# Adat2 (Adenosine deaminase, tRNA-specific 2) in Rattus norvegicus [B0BMY9]

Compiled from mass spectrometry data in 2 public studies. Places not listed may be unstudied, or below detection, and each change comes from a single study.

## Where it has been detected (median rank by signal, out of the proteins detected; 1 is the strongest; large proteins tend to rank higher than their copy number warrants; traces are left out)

* spinal cord	rank 4300 of 7100 (1 study)
* INS-1E cells	rank 6700 of 10000 (1 study)

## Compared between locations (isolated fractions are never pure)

* cytoplasm vs total lysate, in Rattus norvegicus INS-1E cells: 2.2-fold higher (n=3)